Alanyl-tRNA editing protein Aarsd1 (AARSD1), Bos taurus

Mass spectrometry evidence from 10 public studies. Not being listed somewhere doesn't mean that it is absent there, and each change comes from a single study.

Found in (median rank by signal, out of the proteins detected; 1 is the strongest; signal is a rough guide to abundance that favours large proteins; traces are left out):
MDBK cells (Bos taurus with Caprine alphaherpesvirus 1): #370 of 3100 (1 study)
MDBK cells: #380 of 3100 (1 study)
granulosa cells: #920 of 4100 (1 study)
kidney: #1600 of 5200 (1 study)
myoblasts: #1800 of 4800 (1 study)
endometrial epithelial cells: #1100 of 1700 (1 study)
testis: #1900 of 4400 (1 study)
arcuate nucleus: #2000 of 4300 (1 study)
anterior pituitary: #2100 of 3800 (1 study)
submandibular gland: #2000 of 3100 (1 study)

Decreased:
primary bovine myoblast lines derived from skeletal muscle and expanded in culture; conventional differentiation medium vs undifferentiated myoblasts in myoblast medium: 1.6x (n=2)

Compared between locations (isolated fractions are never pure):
Bos taurus decellularized extracellular matrix; endometrium vs oviduct: 1.6x lower (n=10)